Title: Macaca fascicularis Large ribosomal subunit protein eL33 (RPL35A)

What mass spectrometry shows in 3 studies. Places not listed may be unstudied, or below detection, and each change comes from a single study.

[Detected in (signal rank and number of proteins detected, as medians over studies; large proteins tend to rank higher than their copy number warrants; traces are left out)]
liver  rank 640 of 4300 (1 study)
spinal cord  rank 1600 of 5200 (1 study)
cerebral cortex  rank 2500 of 5300 (1 study)

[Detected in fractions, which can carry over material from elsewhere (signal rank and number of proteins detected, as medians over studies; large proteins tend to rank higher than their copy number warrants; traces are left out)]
cerebral cortex, synaptosomes  rank 1700 of 7900 (1 study)